Pgrmc2 – Membrane-associated progesterone receptor component 2 in Mesocricetus auratus

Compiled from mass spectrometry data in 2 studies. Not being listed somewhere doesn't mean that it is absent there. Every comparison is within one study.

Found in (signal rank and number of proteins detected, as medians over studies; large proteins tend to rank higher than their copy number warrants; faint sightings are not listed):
BHK-21 cells	#1800 of 7000 (1 study)
inferior colliculus	#2100 of 5000 (1 study)

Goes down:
hamster BHK-21 fibroblast cells | 4 °C cold exposure vs 37 °C | 1.4x (n=4)